== Oryza sativa MSRA4 Peptide methionine sulfoxide reductase A4, chloroplastic ==

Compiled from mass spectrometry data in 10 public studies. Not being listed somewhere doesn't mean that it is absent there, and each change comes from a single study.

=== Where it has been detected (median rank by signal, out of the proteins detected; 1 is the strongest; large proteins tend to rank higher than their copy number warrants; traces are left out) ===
  leaf (Oryza sativa with Magnaporthe oryzae): no. 120 of 2300 (1 study)
  leaf: no. 290 of 4500 (8 studies, middle half 180 to 530)
  leaf (Oryza sativa with Schizotetranychus oryzae): no. 160 of 510 (1 study)
  seedling: no. 520 of 4200 (1 study)
  shoot (Oryza sativa with Rhizoctonia solani): no. 860 of 4300 (1 study)
  shoot: no. 970 of 4300 (1 study)
  seed: no. 2800 of 6000 (1 study)

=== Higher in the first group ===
  Schizotetranychus oryzae infestation vs control — leaves of greenhouse-grown Oryza sativa cv. Nipponbare plants — 1.6-fold (n=3)